Title: Cep170b, Centrosomal protein of 170 kDa protein B in Mus musculus (entries 1 to 127 of 255)

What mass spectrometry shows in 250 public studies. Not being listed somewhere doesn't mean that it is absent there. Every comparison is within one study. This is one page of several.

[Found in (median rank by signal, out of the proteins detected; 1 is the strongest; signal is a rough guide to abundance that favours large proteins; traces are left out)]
* thalamus [rank 440 of 8800 (1 study)]
* frontal cortex [rank 470 of 4200 (1 study)]
* prefrontal cortex [rank 760 of 5600 (4 studies, 330 to 1100)]
* podocytes [rank 870 of 7400 (1 study)]
* cultured hippocampal neurons [rank 900 of 4400 (1 study)]
* cerebral cortex [rank 1100 of 4800 (14 studies, middle half 860 to 2100)]
* olfactory bulb [rank 1100 of 3600 (1 study)]
* MIN6 cells [rank 1600 of 8300 (1 study)]
* colon epithelial cells [rank 1600 of 6800 (3 studies, 1600 to 2300)]
* mammary tumor cells [rank 1100 of 2700 (1 study)]
* midbrain [rank 1500 of 5100 (1 study)]
* brain [rank 1600 of 5300 (40 studies, middle half 950 to 2200)]
* cortical GFP-negative cells [rank 1300 of 3200 (1 study)]
* cortical neurons [rank 1700 of 5900 (4 studies, 780 to 3300)]
* corpus callosum [rank 1600 of 5100 (2 studies, 1400 to 1800)]
* hypothalamus [rank 1800 of 6200 (6 studies, 1300 to 2600)]
* hippocampus [rank 1600 of 4700 (30 studies, middle half 1200 to 2100)]
* striatum [rank 1800 of 5400 (6 studies, 380 to 2300)]
* cortex [rank 1200 of 2500 (2 studies, 440 to 2000)]
* hippocampal neurons [rank 2200 of 7300 (2 studies, 2000 to 2300)]
* MH22a cells [rank 2000 of 6300 (1 study)]
* dorsal root ganglion [rank 2400 of 8800 (2 studies, 2200 to 2600)]
* brainstem [rank 1900 of 5000 (2 studies, 1600 to 2100)]
* primary neurons [rank 2600 of 9200 (1 study)]
* cerebellum [rank 2100 of 5500 (7 studies, 1200 to 3200)]
* ventral tegmental area [rank 1700 of 3200 (1 study)]
* dentate gyrus [rank 1800 of 3800 (2 studies, 1400 to 2200)]
* mixed forebrain culture [rank 1700 of 3300 (1 study)]
* quadriceps muscle [rank 1900 of 4000 (1 study)]
* lung adenocarcinoma cells [rank 2300 of 5500 (1 study)]
* spinal cord [rank 2200 of 5300 (2 studies, 1600 to 2800)]
* pelvis [rank 2400 of 6100 (1 study)]
* retina [rank 2400 of 5900 (4 studies, 1000 to 3500)]
* femur [rank 2500 of 6200 (1 study)]
* pancreatic cancer cells [rank 2700 of 7100 (1 study)]
* hippocampal CA pyramidal cell layer [rank 2000 of 3800 (1 study)]
* forearm bone [rank 2700 of 6400 (1 study)]
* Purkinje cells [rank 1700 of 2600 (1 study)]
* medial prefrontal cortex [rank 1700 of 2400 (1 study)]
* pancreatic islets [rank 3200 of 8500 (2 studies, 3000 to 3400)]
* heart [rank 2800 of 6300 (2 studies, 1300 to 4300)]
* lung fibroblasts [rank 3000 of 7100 (1 study)]
* NIH-3T3 cells [rank 2800 of 6200 (2 studies, 1900 to 3700)]
* induced regulatory T cells [rank 2200 of 3800 (1 study)]
* paw skin [rank 3000 of 6900 (2 studies, 2900 to 3100)]
* skin fibroblasts [rank 2700 of 5400 (1 study)]
* testis [rank 3200 of 7800 (4 studies, 2300 to 4500)]
* muscle [rank 2200 of 3500 (1 study)]
* cortical neurons (Mus musculus with West Nile virus) [rank 2600 of 4800 (1 study)]
* nucleus accumbens [rank 2800 of 5400 (1 study)]
* embryonic stem cells [rank 2800 of 5300 (4 studies, 1700 to 3700)]
* dentate gyrus granule cell layer [rank 2400 of 3700 (1 study)]
* colon epithelium (Mus musculus with Citrobacter rodentium) [rank 3100 of 6300 (1 study)]
* GT1-7 cells [rank 2600 of 4200 (1 study)]
* hepatoma cells [rank 3800 of 8600 (1 study)]
* liver [rank 3300 of 6500 (17 studies, middle half 2700 to 4000)]
* embryonic fibroblasts [rank 3400 of 6700 (11 studies, middle half 3200 to 3900)]
* forebrain [rank 3700 of 7600 (1 study)]
* pancreatic cancer organoids [rank 3100 of 5100 (1 study)]
* intestine [rank 3800 of 7600 (3 studies, 3000 to 4900)]
* pancreas [rank 3900 of 7900 (1 study)]
* T cells [rank 3700 of 7400 (1 study)]
* forebrain excitatory neurons [rank 3000 of 4700 (1 study)]
* hepatocytes [rank 3400 of 5800 (2 studies, 2600 to 4100)]
* anterior presomitic mesoderm [rank 3900 of 7500 (1 study)]
* sciatic nerve [rank 3800 of 6700 (4 studies, 2200 to 4900)]
* spleen [rank 3900 of 7000 (2 studies, 3600 to 4200)]
* neural retina [rank 3700 of 6200 (2 studies, 3600 to 3700)]
* small intestine [rank 3400 of 5200 (1 study)]
* brain endothelial cells [rank 4000 of 7200 (1 study)]
* large intestine [rank 4100 of 7300 (1 study)]
* kidney [rank 3800 of 6300 (6 studies, 2100 to 5600)]
* lung [rank 3900 of 6800 (6 studies, 990 to 4900)]
* mIMCD3 cells [rank 3600 of 5400 (1 study)]
* small cell lung cancer cells [rank 3700 of 5700 (1 study)]
* B16 cells [rank 3700 of 5600 (1 study)]
* tenocytes [rank 3800 of 6200 (1 study)]
* Hepa 1-6 cells [rank 4300 of 7800 (1 study)]
* astrocytes [rank 4000 of 6800 (2 studies, 3700 to 4400)]
* posterior presomitic mesoderm [rank 4200 of 7400 (1 study)]
* muscle stem cells [rank 4200 of 6900 (1 study)]
* cytotoxic T cells [rank 4200 of 6800 (2 studies)]
* CD8+ T cells [rank 4500 of 7700 (1 study)]
* kidney tubules [rank 4000 of 6100 (2 studies, 3600 to 4400)]
* fibroblasts [rank 4600 of 7900 (1 study)]
* CGR8 cells [rank 4100 of 6000 (1 study)]
* stomach [rank 4700 of 7700 (3 studies, 4100 to 5100)]
* B16-F10 cells [rank 4600 of 7400 (1 study)]
* somites [rank 4700 of 7500 (1 study)]
* MutuDC cells [rank 4400 of 6400 (1 study)]
* colon [rank 5300 of 8800 (3 studies, 5000 to 6000)]
* C2C12 cells [rank 5000 of 7200 (1 study)]
* glomeruli [rank 6500 of 9700 (1 study)]

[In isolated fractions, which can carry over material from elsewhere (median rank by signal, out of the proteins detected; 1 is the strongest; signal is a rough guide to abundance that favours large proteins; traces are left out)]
* cerebral cortex, synaptoneurosomes [rank 550 of 8600 (1 study)]
* spinal cord, insoluble fraction [rank 840 of 3800 (1 study)]
* brain, membranes [rank 910 of 3900 (3 studies, 650 to 1000)]
* cerebral cortex, synaptosomes [rank 1100 of 4800 (1 study)]
* hippocampus, synaptosomes [rank 1200 of 4900 (2 studies, 1100 to 1300)]
* cerebral cortex, cytosol [rank 1700 of 8200 (1 study)]
* hippocampus, cytosol [rank 1800 of 7800 (1 study)]
* striatum, synaptosomes [rank 2200 of 7800 (1 study)]

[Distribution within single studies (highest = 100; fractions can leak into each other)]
* brain 100, kidney 33, liver 22
* brain 100, kidney 30, liver 30
* brain 100, small intestine 30, liver 28, spleen 27, down to gonadal adipose tissue 17
* dorsal root ganglion 100, dorsal spinal cord 64, paw skin 55, sciatic nerve 44

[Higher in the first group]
* mouse CD8 T cells activated and expanded in culture for 8 days; Dot1l knockout vs wild type: 1.8× (n=4)
* immortalized mouse embryonic fibroblasts; Clpp knockout plus Lonp1 knockdown vs control: quantified only in CLPP KO + LONP1 KD (n=3)
* mouse embryonic stem cells (E14TG2a) differentiated towards epiblast-like cells; 72 h of epiblast-like cell induction vs untreated: 3.9× (n=4)
* mouse EPP2 pancreatic cancer cells with doxycycline-induced Cas9; 50 nM rapamycin (40 h) vs DMSO in Elp3 knockout cells: 1.5× (n=5)
* intestinal epithelial cells isolated from the colon of mice; wild-type Citrobacter rodentium infection vs uninfected: 1.3× (n=2)
* livers of adult female mice after 24 h fasting; hepatocyte Tsc1 knockout vs wild type: 1.3× (n=4)
* livers of adult female mice after 24 h fasting; hepatocyte Tsc1 knockout with RagA GTP vs wild type: 1.4× (n=4)
* cytoplasmic fraction of livers from 3-month-old C57BL/6 mice; hepatocyte-specific Atg7 knockout vs control: 4.2×
* neocortex lysate of CD-1 mice; P0 vs E17: 2.1× (n=3)

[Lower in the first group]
* in vitro activated cytotoxic T lymphocytes from mouse, maintained in IL-2; Usp30 knockout vs wild type, IL-2 maintained: 3.1× (n=4)
* in vitro activated cytotoxic T lymphocytes from mouse, maintained in IL-2; Usp30 knockout vs wild type, both restimulated with anti-CD3 for 4.5 h: 2.4× (n=4)
* in vitro activated cytotoxic T lymphocytes from mouse, maintained in IL-2; Usp30 knockout vs wild type, both restimulated with anti-CD3 for 4.5 h plus cycloheximide: 3.3× (n=4)
* mouse embryonic fibroblasts and early iPSC colonies during reprogramming with Yamanaka factors; CYLD-deficient vs wild-type, day 3 of reprogramming: 1.7× (n=3)
* mouse embryonic fibroblasts and early iPSC colonies during reprogramming with Yamanaka factors; CYLD-deficient vs wild-type, day 4 of reprogramming: 2.3× (n=3)
* mouse embryonic fibroblasts and early iPSC colonies during reprogramming with Yamanaka factors; day 3 vs day 0 of reprogramming, wild-type: 1.5× (n=3)
* mouse embryonic fibroblasts and early iPSC colonies during reprogramming with Yamanaka factors; day 3 vs day 0 of reprogramming, CYLD-deficient: 2.2× (n=3)
* mini-gut organoids grown from mouse Lgr5+ intestinal stem cells in Matrigel; differentiated enterocyte-like state (Wnt inhibition with IWP-2) vs crypt-like state (Wnt stimulation with CHIR99021): quantified only in crypt-like (n=3)
* mini-gut organoids grown in Matrigel from mouse Lgr5+ intestinal stem cells; differentiated (Wnt inhibition, IWP-2) vs crypt-like (Wnt stimulation, CHIR99021): quantified only in Crypt-like (n=3)
* mouse embryonic fibroblast (MEF) cells; osmotic stress (sucrose 450 mosm/L, 24 h) vs control medium, both mock transfected: 2.9× (n=5)
* mouse embryonic fibroblast (MEF) cells; osmotic stress (sucrose 450 mosm/L, 24 h) vs control medium, both Bpgm knockdown: 2.5× (n=5)
* allograft tumors of mouse melanoma cells grown in C57BL/6 mice; Ndufs4 knockout vs non-targeting control: 1.7× (n=4)
* in vitro-expanded IL-17-producing γδ T cells from mouse lymph nodes; IL-1β and IL-23 (psoriatic) vs IL-7 alone (homeostatic): 1.7× (n=12)